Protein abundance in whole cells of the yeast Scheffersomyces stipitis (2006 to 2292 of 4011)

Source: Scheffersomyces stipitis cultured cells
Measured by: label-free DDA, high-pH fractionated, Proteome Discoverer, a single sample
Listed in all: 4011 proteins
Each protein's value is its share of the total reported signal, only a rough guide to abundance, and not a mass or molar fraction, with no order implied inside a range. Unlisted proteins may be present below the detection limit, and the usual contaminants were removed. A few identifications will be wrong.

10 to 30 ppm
symbol,protein
ABD1,mRNA cap guanine-N(7) methyltransferase
ALD7,Aldehyde dehydrogenase
ALG5,UDP-glucose:dolichyl-phosphate glucosyltransferase
ALP1,High-affinity permease for basic amino acids
ALR1,Aluminum resistance putative divalent cation transporter
ANP1,Mannan polymerase II complex ANP1 subunit (M-Pol II subunit ANP1) (Aminonitrophenyl propanediol resistance protein)
APA2,"5',5'''-P-1,P-4-tetraphosphate phosphorylase II (Diadenosine 5',5'''-P1,P4-tetraphosphate phosphorylase) (AP-4-A phosphorylase) (AP,A phosphorylase) (ATP adenylyltransferase)"
APE3.2,Peptide hydrolase
ATG8,Autophagy-related protein 8
AXL2,Polarity establishment/cellular polarization
BIM1,Bim1p and Kar9p together make up the cortical microtubule-capture site. delays the exit from mitosis when the spindle is oriented abnormally
BRF1,Transcription factor IIIB 70 kDa subunit (TFIIIB) (B-related factor) (BRF)
CAF40,Cell differentiation protein
CAR2,Ornithine aminotransferase
CAT5,"5-demethoxyubiquinone hydroxylase, mitochondrial"
CBC2,Nuclear cap-binding protein subunit 2
CBK1,Serine/threonine-protein kinase CBK1
CEG1,mRNA-capping enzyme subunit alpha
CLP1,mRNA cleavage and polyadenylation factor CLP1
COA5,Dephospho-CoA kinase (Dephosphocoenzyme A kinase) (COAE)
CPS1,Gly-X carboxypeptidase
CPY2,Carboxypeptidase
CSL4,Exosome 3'->5 exonuclease subunit ski4 (Csl4)
CST20,Serine/threonine kinase
CTF1,"Beta-1,6-N-acetylglucosaminyltransferase, contains WSC domain"
DAP2,Dipeptidyl aminopeptidase B
DBF2,Non-specific serine/threonine protein kinase
DCP1,Decapping protein involved in mRNA Degradation
DFG5,"Mannan endo-1,6-alpha-mannosidase"
DPB7,ATP-dependent RNA helicase DBP7
ECM1,Cell wall structure or biosynthesis
ECM39,Mannosyltransferase
EPT1,Alcohol phosphatidyl transferase
ESC4,Regulator of Ty1 Transposition
ETT1,Enhancer of translation termination 1
FAF1,Forty S assembly factor
FCY1,Cytosine deaminase
FMO1,Flavin-containing monooxygenase
FMP521,"Protein FMP52-1, mitochondrial"
FOL3,Dihydrofolate synthetase
FRK26.1,6-phosphofructose-2-kinase
FUN30,Helicase of the Snf2/Rad54 family
GAL83,Glucose repression protein GAL83 (SPM1 protein)
GCY1,Aldo/keto reductase
GET1,Golgi to ER traffic protein 1
GLN3,Regulates glutamine-repressible gene products
GNT1,AlphaN-acetylglucosamine transferase
GRP3.4,"2,3-dihydroxybenzoate-2,3-dehydrogenase"
GUP1,Glycerol transporter
GYP2,GTPase activating protein (GAP)
HRK1,Hygromycin Resistance Kinase
ISM1,Isoleucine-tRNA ligase
KAE1,tRNA N6-adenosine threonylcarbamoyltransferase
KOG1,Kontroller Of Growth
LSM1,U6 snRNA-associated Sm-like protein LSm1
LTE1,GDP/GTP exchange factor
MDH97,Alpha-ketoisocaproate reductase or hydroxyisocaproate dehydrogenase
MET2,Homoserine O-acetyltransferase
MET32,Protein involved in methionine metabolism
MLS1.2,Malate synthase
MRPL25,Mitochondrial ribosomal protein MRPL25
MRS5,Subunit of the TIM22-complex involved in mitochondrial biogenesis
MSC7,Meiotic Sister-Chromatid recombination aldehyde dehydrogenase
MST1,Mitochondrial threonyl tRNA synthetase
MSW1,Mitochondrial tryptophanyl-tRNA synthetase
NAM2,Leucine--tRNA ligase
NEO1,Phospholipid-transporting ATPase
NHP10,Non-histone protein 10
NOB1,20S-pre-rRNA D-site endonuclease NOB1
NOT4,Transcriptional repressor general negative regulator of transcription subunit 4
NUF1,NUF1 protein (Spindle poly body spacer protein SPC110)
NUP49,Nucleoporin NUP49/NSP49 (Nuclear pore protein NUP49/NSP49)
OST6,Subunit of N-oligosaccharyltransferase complex
OYE2.1,NAPDH dehydrogenase (Old yellow enzyme) (EPB1)
OYE2.6,NADPH dehydrogenase
OYE2.8,NADPH dehydrogenase (EPB1)
PAP2,Prolyl aminopeptidase
PDC4,Pyruvate decarboxylase regulator (PDC2)
PEA2,"Protein required for some forms of polarized growth, localized to sites of polarized growth"
PET8,Mitochondrial carrier protein PET8
PEX1,"AAA ATPase, peroxisomal biogenesis"
PEX6,Peroxisomal assembly protein
PHO14,4-nitrophenylphosphatase
PHO81,Positive regulatory protein of phosphate pathway
PIB2,Zn finger protein
PICST_18249,Mitogen-activated protein kinase
PICST_26415,SAM-dependent MTase TRM10-type domain-containing protein
PICST_28027,M20_dimer domain-containing protein
PICST_28736,SCD domain-containing protein
PICST_29516,Uncharacterized protein
PICST_29641,RRM domain-containing protein
PICST_29794,Mitochondrial protein PET191
PICST_29800,DUF895 domain membrane protein
PICST_30173,Uncharacterized protein
PICST_30692,CRAL-TRIO domain-containing protein
PICST_30802,Mitochondrial cytochrome c oxidase assembly factor
PICST_30806,Conserved oligomeric Golgi complex subunit 3
PICST_30814,Uncharacterized protein
PICST_30877,ABM domain-containing protein
PICST_31143,PC4 domain-containing protein
PICST_31200,ENTH domain-containing protein
PICST_31379,mRNA 3'-end-processing protein RNA14
PICST_31523,4HBT domain-containing protein
PICST_31791,Gag1-like clamp domain-containing protein
PICST_31954,Mog1p/PsbP-like protein
PICST_32835,Secondary thiamine-phosphate synthase enzyme
PICST_33042,Cytochrome c oxidase
PICST_33182,AB hydrolase-1 domain-containing protein
PICST_33419,Uncharacterized protein
PICST_33508,Uncharacterized protein
PICST_33621,type II protein arginine methyltransferase
PICST_33854,Uncharacterized protein
PICST_34041,Uncharacterized protein
PICST_35091,Uncharacterized protein
PICST_35157,OBG-type G domain-containing protein
PICST_36571,TYR_PHOSPHATASE_2 domain-containing protein
PICST_37097,CipC-like antibiotic response protein
PICST_37156,Actin patches distal protein 1
PICST_37445,Glutaredoxin domain-containing protein
PICST_39795,Condensin complex subunit 3
PICST_40364,Conserved hypothetical membrane protein
PICST_40734,Putative response regulator phosphotransferase
PICST_41120,"Histone-lysine N-methyltransferase, H3 lysine-79 specific"
PICST_41690,Nucleoporin
PICST_42457,Dityrosine monooxygenase
PICST_43653,U three protein 23
PICST_44112,RRM domain-containing protein
PICST_44336,Cell division control protein 50
PICST_44393,Peptide N-acetyl-beta-D-glucosaminyl asparaginase amidase A N-terminal domain-containing protein
PICST_44458,Ribosomal RNA-processing protein 8
PICST_45794,GDT1 family protein
PICST_46048,Exo84_C domain-containing protein
PICST_46357,Trehalase-associated protein
PICST_46807,Dopey_N domain-containing protein
PICST_47023,PHD-type domain-containing protein
PICST_47348,HTH myb-type domain-containing protein
PICST_47572,Exocyst complex component SEC5
PICST_47968,non-specific serine/threonine protein kinase
PICST_48002,Ubiquitin-specific protease
PICST_48346,Glucosidase 2 subunit beta
PICST_48448,Proteasome assembly chaperone 2
PICST_48845,tRNA (uracil-O(2)-)-methyltransferase
PICST_49747,Uncharacterized protein
PICST_50882,Putative ribonuclease methylating protein
PICST_51192,ThiF domain-containing protein
PICST_52157,DNA polymerase delta subunit 3
PICST_52834,Enhancer of mRNA-decapping protein 3
PICST_53150,Uncharacterized protein
PICST_53245,Protein MON2
PICST_53311,Bud site selection protein RAX2
PICST_54287,Defective in cullin neddylation protein
PICST_54809,Uncharacterized protein
PICST_54822,Bile pigment transporter
PICST_55631,Large ribosomal subunit protein bL33m
PICST_56684,Metallophos domain-containing protein
PICST_56865,Golgi vesicle docking
PICST_57312,Nucleotide exchange factor SIL1
PICST_57510,"54S ribosomal protein L31, mitochondrial"
PICST_57591,"2,4-dienoyl-CoA reductase [(3E)-enoyl-CoA-producing]"
PICST_57744,Protein kinase
PICST_58235,Uncharacterized protein
PICST_59158,Cargo-transport protein YPP1
PICST_59493,Orn/DAP/Arg decarboxylase 2
PICST_59964,DNL zinc finger protein
PICST_60559,D-aminoacyl-tRNA deacylase
PICST_60620,CUE domain-containing protein
PICST_60950,MHD domain-containing protein
PICST_61419,Serine/threonine-protein phosphatase
PICST_61460,RING-14 protein
PICST_62058,Condensin complex subunit 1
PICST_62909,J domain-containing protein
PICST_62985,EKC/KEOPS complex subunit CGI121
PICST_63396,Cdc23 domain-containing protein
PICST_63574,D-ser_dehydrat domain-containing protein
PICST_63799,Mitochondrial ATPase complex subunit ATP10
PICST_64133,SGF29 C-terminal domain-containing protein
PICST_64167,peptidyl-tRNA hydrolase
PICST_64503,U-box domain-containing protein
PICST_64630,Enhancer of polycomb-like protein
PICST_64920,E3 ubiquitin-protein ligase
PICST_65402,Regulatory protein
PICST_66043,PigN domain-containing protein
PICST_66044,Uncharacterized protein
PICST_66259,Uncharacterized protein
PICST_66512,Putative bud site selection protein
PICST_66543,COQ9 domain-containing protein
PICST_66657,TPR_REGION domain-containing protein
PICST_66784,Loss upsets vacuole
PICST_67038,X-Pro dipeptidase
PICST_67102,Transcription regulatory protein GAL11
PICST_67212,Uncharacterized protein
PICST_67916,Uncharacterized protein
PICST_68058,Serine/threonine-protein phosphatase
PICST_68476,Uncharacterized protein
PICST_68534,RRM domain-containing protein
PICST_69620,Regulator of budding
PICST_70277,Ribosomal RNA processing
PICST_71247,Ngg1p-interaction factor
PICST_73959,DH domain-containing protein
PICST_73961,Cell division control protein 25
PICST_74324,GTPase-activating protein of the rho/rac family
PICST_76567,Nitrogen fixing protein
PICST_77158,Vacuolar protein 14 C-terminal Fig4-binding domain-containing protein
PICST_77984,Lgl_C domain-containing protein
PICST_7934,Transcription initiation factor TFIID subunit 10
PICST_80274,Transcription initiation factor IIF subunit alpha
PICST_80638,Uncharacterized protein
PICST_81786,Uncharacterized conserved protein
PICST_82401,Uncharacterized protein
PICST_82784,Ino eighty subunit 1
PICST_82900,U3 small nucleolar RNA-associated protein 11
PICST_83067,Mitochondrial thiamine pyrophosphate carrier 1
PICST_83317,Delta-8 sphingolipid desaturase
PICST_83421,Protein phosphatase
PICST_83688,Rrp15p-domain-containing protein
PICST_83761,Abhydrolase_2 domain-containing protein
PICST_84845,Peroxin 20
PICST_85359,Rab-GAP TBC domain-containing protein
PICST_85432,GDS1 winged helix domain-containing protein
PICST_85684,Xaa-Pro aminopeptidase
PICST_87014,Aa_trans domain-containing protein
PICST_87356,Cyanamide hydratase
PICST_88213,Major facilitator superfamily (MFS) profile domain-containing protein
PICST_89600,Protein FMP42
PICST_89727,Pre-mRNA cleavage and polyadenylation factor I subunit
POP1,Nuclear RNase P and RNase MRP component
PPN1,Endopolyphosphatase
QUT1,Fungal specific zinc-finger transcription factor
RAD50,DNA repair protein
RBP1,DNA-binding proteins Bright/BRCAA1/RBP1 and related proteins containing BRIGHT domain-containing protein
RGA1,Rho-type GTPase-activating protein
RIB2,DRAP deaminase
RPB9,DNA-directed RNA polymerase subunit
RPC34,DNA-directed RNA polymerase III subunit RPC6
RPC82,DNA-directed RNA polymerase III subunit RPC3
RRP7,Ribosomal RNA processing protein 7
RXT2,RXT2_N domain-containing protein
SGD1,Suppressor of glycerol defect
SHE3,SWI5-dependent HO expression protein 3
SIN4,Mediator of RNA polymerase II transcription subunit 16
SMC5,Structural maintenance of chromosomes protein
SPC3,Signal peptidase subunit
SPE1,Ornithine decarboxylase
SPT7,"Transcription factor, member of the histone acetyltransferase SAGA complex"
SUL1,Sulfate transporter Sulfate/bicarbonate/oxalate exchanger SAT-1 and related transporters (SLC26 family)
SUL2,High affinity sulfate permease
SWA2,Auxilin-like clathrin-binding protein required for normal clathrin function
SYN4,Asparaginyl-tRNA synthetase
TFC3,RNA polymerase III transcription factor
THT5,Thiosulfate sulfurtransferase
TOA1,Transcription initiation factor TFIIA large subunit (TOA1)
TRM2,tRNA(M5U54)methyltransferase
TTR1,Glutaredoxin
UFD1,Ubiquitin fusion degradation protein I
UGA1.2,4-aminobutyrate aminotransferase (GABA transaminase)
URM1,Ubiquitin-related modifier 1
UTP13,U3 snoRNA associated protein
UTR1,NAD(+) kinase
UTR4,Enolase-phosphatase E1
VHS2,"Hypothetical beta-1,6-N-acetylglucosaminyltransferase"
VPS24,Endosomal Vps protein complex subunit
VPS5,Protein involved in Golgi retention and vacuolar sorting
YAK3,C2H2 Zinc finger domain-containing protein
YPK2,Non-specific serine/threonine protein kinase
YUL5,Oxidoreductase (Bacterial)
YWR1,Flavo protein oxygenase

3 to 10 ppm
gene,protein name
GPI17,Glycosyl Phosphatidyl Inositol 17
LAG1.2,Longevity-assurance protein 1 (Longevity assurance factor 1)
MSD1,Aspartyl-tRNA synthetase
PICST_30887,Cyclin-D1-binding protein 1-like N-terminal domain-containing protein
PICST_32224,TPR_REGION domain-containing protein
PICST_32546,Response regulatory domain-containing protein
PICST_32655,Uncharacterized protein
PICST_35784,Uncharacterized protein
PICST_37870,Fcf2 domain-containing protein
PICST_39066,Cytidine deaminase
PICST_48539,GAF domain-containing protein
PICST_60429,PINc domain-containing protein
PICST_60761,tRNA(His) guanylyltransferase
PICST_66320,UBA domain-containing protein
PICST_70032,Protein BZZ1
PICST_72144,Uncharacterized protein
PICST_75433,Uncharacterized protein
PICST_89339,Uncharacterized protein
RIB1,GTP cyclohydrolase II
SSC1.1,Nuclear-encoded mitochondrial protein member of the heat shock protein 70 (HSP70) family
YNG2,Chromatin modification-related protein